Proteome of human pluripotent stem-cell starting material at day 0 of cerebral organoid differentiation (1 to 315 of 4736)

Cerebral organoids are three-dimensional cultures grown from human pluripotent stem cells that self-organize into tissue resembling the developing brain. This sample is the day 0 starting point, before neural induction, so it reflects undifferentiated stem cells rather than brain tissue. Whole lysates were digested and quantified by isobaric (TMT) labelling with two-dimensional liquid chromatography and mass spectrometry.

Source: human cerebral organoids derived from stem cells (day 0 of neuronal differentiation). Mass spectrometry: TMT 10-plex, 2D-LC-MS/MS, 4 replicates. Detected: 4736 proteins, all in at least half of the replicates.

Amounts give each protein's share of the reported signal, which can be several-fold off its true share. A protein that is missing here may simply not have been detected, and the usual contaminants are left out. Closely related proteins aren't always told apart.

| Symbol | Protein | Share (%) |
| --- | --- | --- |
| H2BC4/H2BC12/H2BC14/… | Histone H2B type 1-C/E/F/G/I | 1.6 |
| TUBA1A/TUBA3D/TUBA3C/… | Tubulin alpha-1A chain | 1.3 |
| HSPD1 | 60 kDa heat shock protein, mitochondrial | 1.3 |
| ACTG1 | Actin, cytoplasmic 2 | 0.99 |
| HSP90AB1 | Heat shock protein HSP 90-beta | 0.97 |
| EEF1A1P5/EEF1A1 | Putative elongation factor 1-alpha-like 3 | 0.82 |
| HSPA5 | Endoplasmic reticulum chaperone BiP | 0.75 |
| HNRNPA2B1 | Heterogeneous nuclear ribonucleoproteins A2/B1 | 0.72 |
| TUBB2A | Tubulin beta-2A chain | 0.71 |
| HSP90B1 | Endoplasmin | 0.7 |
| HNRNPA1/HNRNPA1L2/HNRNPA1L3 | Heterogeneous nuclear ribonucleoprotein A1 | 0.66 |
| HSPA8 | Heat shock cognate 71 kDa protein | 0.65 |
| PRKDC | DNA-dependent protein kinase catalytic subunit | 0.62 |
| H4C1 | Histone H4 | 0.62 |
| DYNC1H1 | Cytoplasmic dynein 1 heavy chain 1 | 0.6 |
| GAPDH | Glyceraldehyde-3-phosphate dehydrogenase | 0.57 |
| H2AC14/H2AC12/H2AC11/… | Histone H2A type 1-J | 0.56 |
| ATP5F1B | ATP synthase F(1) complex subunit beta, mitochondrial | 0.52 |
| NCL | Nucleolin | 0.52 |
| LMNB1 | Lamin-B1 | 0.5 |
| HNRNPC/HNRNPCL2 | Heterogeneous nuclear ribonucleoproteins C1/C2 | 0.5 |
| NPM1 | Nucleophosmin | 0.5 |
| SERPINH1 | Serpin H1 | 0.47 |
| HNRNPU | Heterogeneous nuclear ribonucleoprotein U | 0.43 |
| ENO1 | Alpha-enolase | 0.42 |
| LRPPRC | Leucine-rich PPR motif-containing protein, mitochondrial | 0.41 |
| VDAC1 | Non-selective voltage-gated ion channel VDAC1 | 0.41 |
| CALR | Calreticulin | 0.41 |
| EEF2 | Elongation factor 2 | 0.4 |
| ATP5F1A | ATP synthase F(1) complex subunit alpha, mitochondrial | 0.38 |
| HNRNPM | Heterogeneous nuclear ribonucleoprotein M | 0.38 |
| EIF4A1 | Eukaryotic initiation factor 4A-I | 0.37 |
| PPIA | Peptidyl-prolyl cis-trans isomerase A | 0.37 |
| MYH10 | Myosin-10 | 0.36 |
| CLTC | Clathrin heavy chain 1 | 0.36 |
| PDIA3 | Protein disulfide-isomerase A3 | 0.35 |
| MDH2 | Malate dehydrogenase, mitochondrial | 0.34 |
| PRDX1 | Peroxiredoxin-1 | 0.34 |
| L1TD1 | LINE-1 type transposase domain-containing protein 1 | 0.34 |
| FLNA | Filamin-A | 0.34 |
| HSPA9 | Stress-70 protein, mitochondrial | 0.33 |
| DHX9 | ATP-dependent RNA helicase A | 0.33 |
| HNRNPA0 | Heterogeneous nuclear ribonucleoprotein A0 | 0.3 |
| MAP1B | Microtubule-associated protein 1B | 0.3 |
| RPL4 | Large ribosomal subunit protein uL4 | 0.3 |
| HSPE1 | 10 kDa heat shock protein, mitochondrial | 0.3 |
| XRCC6 | X-ray repair cross-complementing protein 6 | 0.3 |
| TUBB4B | Tubulin beta-4B chain | 0.29 |
| XRCC5 | X-ray repair cross-complementing protein 5 | 0.29 |
| HNRNPR | Heterogeneous nuclear ribonucleoprotein R | 0.28 |
| PPIB | Peptidyl-prolyl cis-trans isomerase B | 0.28 |
| P4HB | Protein disulfide-isomerase | 0.28 |
| VIM | Vimentin | 0.27 |
| RACK1 | Small ribosomal subunit protein RACK1 | 0.27 |
| PFN1 | Profilin-1 | 0.27 |
| MOB4 | MOB-like protein phocein | 0.26 |
| AASS | Alpha-aminoadipic semialdehyde synthase, mitochondrial | 0.26 |
| PKM | Pyruvate kinase PKM | 0.26 |
| HSP90AA1 | Heat shock protein HSP 90-alpha | 0.26 |
| VCP | Transitional endoplasmic reticulum ATPase | 0.25 |
| DPYSL2 | Dihydropyrimidinase-related protein 2 | 0.25 |
| IGF2BP1 | Insulin-like growth factor 2 mRNA-binding protein 1 | 0.25 |
| PARP1 | Poly [ADP-ribose] polymerase 1 | 0.25 |
| HNRNPL | Heterogeneous nuclear ribonucleoprotein L | 0.25 |
| VDAC2 | Non-selective voltage-gated ion channel VDAC2 | 0.25 |
| UBA1 | Ubiquitin-like modifier-activating enzyme 1 | 0.25 |
| CCT5 | T-complex protein 1 subunit epsilon | 0.25 |
| DDX17 | Probable ATP-dependent RNA helicase DDX17 | 0.24 |
| PDIA4 | Protein disulfide-isomerase A4 | 0.24 |
| TUBB | Tubulin beta chain | 0.24 |
| FASN | Fatty acid synthase | 0.24 |
| MATR3 | Matrin-3 | 0.23 |
| DDX5 | Probable ATP-dependent RNA helicase DDX5 | 0.23 |
| RBMX | RNA-binding motif protein, X chromosome | 0.23 |
| YWHAE | 14-3-3 protein epsilon | 0.22 |
| PHGDH | D-3-phosphoglycerate dehydrogenase | 0.22 |
| TRIM28 | Transcription intermediary factor 1-beta | 0.22 |
| KRT8 | Keratin, type II cytoskeletal 8 | 0.22 |
| CANX | Calnexin | 0.21 |
| SRSF1 | Serine/arginine-rich splicing factor 1 | 0.21 |
| SLC25A6 | ADP/ATP translocase 3 | 0.21 |
| RPLP2 | Large ribosomal subunit protein P2 | 0.21 |
| TUFM | Elongation factor Tu, mitochondrial | 0.21 |
| RPS12 | Small ribosomal subunit protein eS12 | 0.21 |
| SPTAN1 | Spectrin alpha chain, non-erythrocytic 1 | 0.21 |
| CFL1 | Cofilin-1 | 0.21 |
| ILF3 | Interleukin enhancer-binding factor 3 | 0.2 |
| ERP29 | Endoplasmic reticulum resident protein 29 | 0.2 |
| PABPC1 | Polyadenylate-binding protein 1 | 0.2 |
| RPS3 | Small ribosomal subunit protein uS3 | 0.2 |
| SHMT2 | Serine hydroxymethyltransferase, mitochondrial | 0.19 |
| GSTP1 | Glutathione S-transferase P | 0.19 |
| LDHB | L-lactate dehydrogenase B chain | 0.19 |
| HNRNPA3 | Heterogeneous nuclear ribonucleoprotein A3 | 0.19 |
| PGK1 | Phosphoglycerate kinase 1 | 0.19 |
| IGF2BP3 | Insulin-like growth factor 2 mRNA-binding protein 3 | 0.19 |
| PRPF8 | Pre-mRNA-processing-splicing factor 8 | 0.18 |
| CCT3 | T-complex protein 1 subunit gamma | 0.18 |
| RAN | GTP-binding nuclear protein Ran | 0.18 |
| KPNB1 | Importin subunit beta-1 | 0.18 |
| PDIA6 | Protein disulfide-isomerase A6 | 0.18 |
| HNRNPH1 | Heterogeneous nuclear ribonucleoprotein H | 0.18 |
| HNRNPK | Heterogeneous nuclear ribonucleoprotein K | 0.18 |
| CKB | Creatine kinase B-type | 0.17 |
| PHB1 | Prohibitin 1 | 0.17 |
| SPTBN1 | Spectrin beta chain, non-erythrocytic 1 | 0.17 |
| DPYSL3 | Dihydropyrimidinase-related protein 3 | 0.17 |
| GANAB | Neutral alpha-glucosidase AB | 0.17 |
| RPS3A | Small ribosomal subunit protein eS1 | 0.17 |
| RPN1 | Dolichyl-diphosphooligosaccharide--protein glycosyltransferase subunit 1 | 0.17 |
| ILF2 | Interleukin enhancer-binding factor 2 | 0.17 |
| SNRNP200 | U5 small nuclear ribonucleoprotein 200 kDa helicase | 0.17 |
| H2BC21/H2BC11/H2BC3/… | Histone H2B type 2-E | 0.16 |
| ALDOA | Fructose-bisphosphate aldolase A | 0.16 |
| RPS19 | Small ribosomal subunit protein eS19 | 0.16 |
| RPL7 | Large ribosomal subunit protein uL30 | 0.16 |
| EIF5A/EIF5AL1 | Eukaryotic translation initiation factor 5A-1 | 0.16 |
| TOP2B | DNA topoisomerase 2-beta | 0.16 |
| SRSF3 | Serine/arginine-rich splicing factor 3 | 0.16 |
| HSD17B4 | Peroxisomal multifunctional enzyme type 2 | 0.16 |
| RPLP0/RPLP0P6 | Large ribosomal subunit protein uL10 | 0.16 |
| LIN28A | Protein lin-28 homolog A | 0.15 |
| NONO | Non-POU domain-containing octamer-binding protein | 0.15 |
| SFPQ | Splicing factor, proline- and glutamine-rich | 0.15 |
| CCT8 | T-complex protein 1 subunit theta | 0.15 |
| ALDH7A1 | Alpha-aminoadipic semialdehyde dehydrogenase | 0.15 |
| DDX39B | Spliceosome RNA helicase DDX39B | 0.15 |
| CCT6A | T-complex protein 1 subunit zeta | 0.15 |
| RPS2 | Small ribosomal subunit protein uS5 | 0.14 |
| PHB2 | Prohibitin-2 | 0.14 |
| HYOU1 | Hypoxia up-regulated protein 1 | 0.14 |
| IMPDH2 | Inosine-5'-monophosphate dehydrogenase 2 | 0.14 |
| AHCY | Adenosylhomocysteinase | 0.14 |
| NAP1L1 | Nucleosome assembly protein 1-like 1 | 0.14 |
| HNRNPD | Heterogeneous nuclear ribonucleoprotein D0 | 0.14 |
| TCP1 | T-complex protein 1 subunit alpha | 0.13 |
| PSIP1 | PC4 and SFRS1-interacting protein | 0.13 |
| ACTC1/ACTG2/ACTA1/… | Actin, alpha cardiac muscle 1 | 0.13 |
| GTF2I | General transcription factor II-I | 0.13 |
| RPS4X | Small ribosomal subunit protein eS4, X isoform | 0.13 |
| PSAP | Prosaposin | 0.13 |
| CCT7 | T-complex protein 1 subunit eta | 0.13 |
| NASP | Nuclear autoantigenic sperm protein | 0.12 |
| SSB | Lupus La protein | 0.12 |
| ACO2 | Aconitate hydratase, mitochondrial | 0.12 |
| RPSA | Small ribosomal subunit protein uS2 | 0.12 |
| OAT | Ornithine aminotransferase, mitochondrial | 0.12 |
| NME2 | Nucleoside diphosphate kinase B | 0.12 |
| DDX3X | ATP-dependent RNA helicase DDX3X | 0.12 |
| SYNCRIP | Heterogeneous nuclear ribonucleoprotein Q | 0.12 |
| DDOST | Dolichyl-diphosphooligosaccharide--protein glycosyltransferase 48 kDa subunit | 0.12 |
| MYH9 | Myosin-9 | 0.12 |
| TPR | Nucleoprotein TPR | 0.12 |
| ANXA6 | Annexin A6 | 0.12 |
| RPL10A | Large ribosomal subunit protein uL1 | 0.12 |
| WDR1 | WD repeat-containing protein 1 | 0.12 |
| CS | Citrate synthase, mitochondrial | 0.12 |
| RPL38 | Large ribosomal subunit protein eL38 | 0.12 |
| RPL7A | Large ribosomal subunit protein eL8 | 0.11 |
| TRAP1 | Heat shock protein 75 kDa, mitochondrial | 0.11 |
| PRDX3 | Thioredoxin-dependent peroxide reductase, mitochondrial | 0.11 |
| CCT4 | T-complex protein 1 subunit delta | 0.11 |
| SMARCA5 | SWI/SNF-related matrix-associated actin-dependent regulator of chromatin subfamily A member 5 | 0.11 |
| TPI1 | Triosephosphate isomerase | 0.11 |
| UGP2 | UTP--glucose-1-phosphate uridylyltransferase | 0.11 |
| XPO1 | Exportin-1 | 0.11 |
| RPL3 | Large ribosomal subunit protein uL3 | 0.11 |
| EFTUD2 | 116 kDa U5 small nuclear ribonucleoprotein component | 0.11 |
| ANXA5 | Annexin A5 | 0.11 |
| PRKAR2B | cAMP-dependent protein kinase type II-beta regulatory subunit | 0.11 |
| UCHL1 | Ubiquitin carboxyl-terminal hydrolase isozyme L1 | 0.11 |
| SND1 | Staphylococcal nuclease domain-containing protein 1 | 0.11 |
| INS/INS-IGF2 | Insulin | 0.11 |
| UGGT1 | UDP-glucose:glycoprotein glucosyltransferase 1 | 0.11 |
| TKT | Transketolase | 0.11 |
| PAICS | Bifunctional phosphoribosylaminoimidazole carboxylase/phosphoribosylaminoimidazole succinocarboxamide synthetase | 0.11 |
| RPL13A | Large ribosomal subunit protein uL13 | 0.11 |
| HNRNPUL2 | Heterogeneous nuclear ribonucleoprotein U-like protein 2 | 0.11 |
| HK1 | Hexokinase-1 | 0.11 |
| DARS1 | Aspartate--tRNA ligase, cytoplasmic | 0.11 |
| MSN | Moesin | 0.11 |
| RPL6 | Large ribosomal subunit protein eL6 | 0.11 |
| EEF1G | Elongation factor 1-gamma | 0.11 |
| HSPA4 | Heat shock 70 kDa protein 4 | 0.11 |
| PRDX6 | Peroxiredoxin-6 | 0.11 |
| SLC3A2 | Amino acid transporter heavy chain SLC3A2 | 0.11 |
| TUBB3 | Tubulin beta-3 chain | 0.11 |
| STIP1 | Stress-induced-phosphoprotein 1 | 0.11 |
| FBL | rRNA 2'-O-methyltransferase fibrillarin | 0.11 |
| HSPA1B/HSPA1A | Heat shock 70 kDa protein 1B | 0.11 |
| GDI2 | Rab GDP dissociation inhibitor beta | 0.1 |
| PTGES3 | Prostaglandin E synthase 3 | 0.1 |
| SF3B3 | Splicing factor 3B subunit 3 | 0.1 |
| YWHAZ | 14-3-3 protein zeta/delta | 0.1 |
| TMX1 | Thioredoxin-related transmembrane protein 1 | 0.1 |
| MCM3 | DNA replication licensing factor MCM3 | 0.1 |
| RPS11 | Small ribosomal subunit protein uS17 | 0.1 |
| PGRMC1 | Membrane-associated progesterone receptor component 1 | 0.1 |
| SLC25A5 | ADP/ATP translocase 2 | 0.1 |
| RPS13 | Small ribosomal subunit protein uS15 | 0.1 |
| HNRNPDL | Heterogeneous nuclear ribonucleoprotein D-like | 0.1 |
| SSRP1 | FACT complex subunit SSRP1 | 0.1 |
| ACLY | ATP-citrate synthase | 0.099 |
| SF3B1 | Splicing factor 3B subunit 1 | 0.099 |
| RPL11 | Large ribosomal subunit protein uL5 | 0.099 |
| CCT2 | T-complex protein 1 subunit beta | 0.099 |
| DHX15 | ATP-dependent RNA helicase DHX15 | 0.099 |
| HNRNPAB | Heterogeneous nuclear ribonucleoprotein A/B | 0.098 |
| FSCN1 | Fascin | 0.097 |
| RAB7A | Ras-related protein Rab-7a | 0.096 |
| ACTN4 | Alpha-actinin-4 | 0.096 |
| RPS8 | Small ribosomal subunit protein eS8 | 0.096 |
| NCAM1 | Neural cell adhesion molecule 1 | 0.095 |
| MTHFD1 | C-1-tetrahydrofolate synthase, cytoplasmic | 0.094 |
| PPA1 | Inorganic pyrophosphatase | 0.094 |
| TPM3 | Tropomyosin 3 | 0.094 |
| KRT18 | Keratin, type I cytoskeletal 18 | 0.094 |
| C1QBP | Complement component 1 Q subcomponent-binding protein, mitochondrial | 0.094 |
| NES | Nestin | 0.094 |
| SLC25A13 | Electrogenic aspartate/glutamate antiporter SLC25A13, mitochondrial | 0.094 |
| ELAVL1 | ELAV-like protein 1 | 0.093 |
| CRMP1 | Dihydropyrimidinase-related protein 1 | 0.092 |
| SRSF7 | Serine/arginine-rich splicing factor 7 | 0.092 |
| SMC1A | Structural maintenance of chromosomes protein 1A | 0.092 |
| RPS16 | Small ribosomal subunit protein uS9 | 0.091 |
| CALM3/CALM2/CALM1 | Calmodulin-3 | 0.091 |
| RPS10-NUDT3 | Small ribosomal subunit protein eS10 | 0.09 |
| FUS | RNA-binding protein FUS | 0.09 |
| PSMD2 | 26S proteasome non-ATPase regulatory subunit 2 | 0.09 |
| PRDX5 | Peroxiredoxin-5, mitochondrial | 0.09 |
| HMGB1/HMGB1P1 | High mobility group protein B1 | 0.089 |
| CSE1L | Exportin-2 | 0.089 |
| PYGB | Glycogen phosphorylase, brain form | 0.089 |
| EPRS1 | Bifunctional glutamate/proline--tRNA ligase | 0.088 |
| IARS1 | Isoleucine--tRNA ligase, cytoplasmic | 0.088 |
| YARS1 | Tyrosine--tRNA ligase, cytoplasmic | 0.088 |
| HSPH1 | Heat shock protein 105 kDa | 0.088 |
| RPL15 | Large ribosomal subunit protein eL15 | 0.087 |
| RPL23A | Large ribosomal subunit protein uL23 | 0.087 |
| LARS1 | Leucine--tRNA ligase, cytoplasmic | 0.087 |
| AP2B1 | AP-2 complex subunit beta | 0.087 |
| STT3A | Dolichyl-diphosphooligosaccharide--protein glycosyltransferase subunit STT3A | 0.087 |
| RALY | RNA-binding protein Raly | 0.086 |
| PSAT1 | Phosphoserine aminotransferase | 0.085 |
| ATP2A2 | Sarcoplasmic/endoplasmic reticulum calcium ATPase 2 | 0.085 |
| H1-2 | Histone H1.2 | 0.085 |
| TXNDC5 | Thioredoxin domain-containing protein 5 | 0.085 |
| SLC25A3 | Solute carrier family 25 member 3 | 0.084 |
| ANXA2/ANXA2P2 | Annexin A2 | 0.084 |
| ADH5 | Alcohol dehydrogenase class-3 | 0.084 |
| PRKCSH | Glucosidase 2 subunit beta | 0.083 |
| ATP5PD | ATP synthase peripheral stalk subunit d, mitochondrial | 0.083 |
| IDH2 | Isocitrate dehydrogenase [NADP], mitochondrial | 0.083 |
| DDX21 | Nucleolar RNA helicase 2 | 0.083 |
| TARS1 | Threonine--tRNA ligase 1, cytoplasmic | 0.082 |
| DDB1 | DNA damage-binding protein 1 | 0.082 |
| ATP1A3 | Sodium/potassium-transporting ATPase subunit alpha-3 | 0.082 |
| GNAI2 | Guanine nucleotide-binding protein G(i) subunit alpha-2 | 0.082 |
| RPS9 | Small ribosomal subunit protein uS4 | 0.082 |
| CKAP4 | Cytoskeleton-associated protein 4 | 0.082 |
| ARF1/ARF3 | ADP-ribosylation factor 1 | 0.082 |
| KPNA2 | Importin subunit alpha-1 | 0.082 |
| RBBP4 | Histone-binding protein RBBP4 | 0.082 |
| SRSF6 | Serine/arginine-rich splicing factor 6 | 0.082 |
| FKBP4 | Peptidyl-prolyl cis-trans isomerase FKBP4 | 0.081 |
| SUPT16H | FACT complex subunit SPT16 | 0.081 |
| LMNB2 | Lamin-B2 | 0.08 |
| PTBP1 | Polypyrimidine tract-binding protein 1 | 0.08 |
| ATIC | Bifunctional purine biosynthesis protein ATIC | 0.08 |
| CTSD | Cathepsin D | 0.08 |
| IPO5 | Importin-5 | 0.08 |
| TNPO1 | Transportin-1 | 0.08 |
| MACROH2A2 | Core histone macro-H2A.2 | 0.08 |
| MACROH2A1 | Core histone macro-H2A.1 | 0.079 |
| AIFM1 | Apoptosis-inducing factor 1, mitochondrial | 0.079 |
| RPL23 | Large ribosomal subunit protein uL14 | 0.079 |
| RPL27 | Large ribosomal subunit protein eL27 | 0.078 |
| GCN1 | Stalled ribosome sensor GCN1 | 0.078 |
| PGD | 6-phosphogluconate dehydrogenase, decarboxylating | 0.078 |
| RUVBL2 | RuvB-like 2 | 0.077 |
| RANBP2 | E3 SUMO-protein ligase RanBP2 | 0.077 |
| RPS25 | Small ribosomal subunit protein eS25 | 0.076 |
| PLEC | Plectin | 0.076 |
| CBX5 | Chromobox protein homolog 5 | 0.076 |
| CTNNB1 | Catenin beta-1 | 0.076 |
| PRDX4 | Peroxiredoxin-4 | 0.076 |
| RPL17 | Large ribosomal subunit protein uL22 | 0.076 |
| RPL12 | Large ribosomal subunit protein uL11 | 0.076 |
| NPEPPS | Puromycin-sensitive aminopeptidase | 0.076 |
| IDH1 | Isocitrate dehydrogenase [NADP] cytoplasmic | 0.075 |
| PSMC2 | 26S proteasome regulatory subunit 7 | 0.075 |
| MCM4 | DNA replication licensing factor MCM4 | 0.075 |
| SMC3 | Structural maintenance of chromosomes protein 3 | 0.075 |
| HADHA | Trifunctional enzyme subunit alpha, mitochondrial | 0.075 |
| GARS1 | Glycine--tRNA ligase | 0.075 |
| NUMA1 |  | 0.075 |
| LRRC59 | Leucine-rich repeat-containing protein 59 | 0.074 |
| DECR1 | 2,4-dienoyl-CoA reductase [(3E)-enoyl-CoA-producing], mitochondrial | 0.074 |
| GPI | Glucose-6-phosphate isomerase | 0.074 |
| KHSRP | Far upstream element-binding protein 2 | 0.073 |
| PRDX2 | Peroxiredoxin-2 | 0.073 |
| DDX1 | ATP-dependent RNA helicase DDX1 | 0.073 |
| PARK7 | Parkinson disease protein 7 | 0.073 |
| PSMD13 | 26S proteasome non-ATPase regulatory subunit 13 | 0.073 |
| MSH6 | DNA mismatch repair protein Msh6 | 0.072 |
| TOP2A | DNA topoisomerase 2-alpha | 0.072 |
| RPN2 | Dolichyl-diphosphooligosaccharide--protein glycosyltransferase subunit 2 | 0.072 |
| RPL34 | Large ribosomal subunit protein eL34 | 0.072 |
| CKAP5 | Cytoskeleton-associated protein 5 | 0.072 |
| MCM5 | DNA replication licensing factor MCM5 | 0.072 |
| COX5A | Cytochrome c oxidase subunit 5A, mitochondrial | 0.071 |
| MCM6 | DNA replication licensing factor MCM6 | 0.071 |
| SRSF9 | Serine/arginine-rich splicing factor 9 | 0.071 |
| RTN4 | Reticulon-4 | 0.071 |
| PSMD3 | 26S proteasome non-ATPase regulatory subunit 3 | 0.07 |

Histones, tubulins, actin, heterogeneous nuclear ribonucleoproteins and chaperones such as HSP60, HSP90 and BiP dominate, as expected for a fast-growing cell population. L1TD1, a protein tied to pluripotent stem cells, ranks among the fifty most abundant. Isobaric labelling compresses ratios but does not affect this ranking within one sample. The four replicates are two technical runs of each of two biological replicates.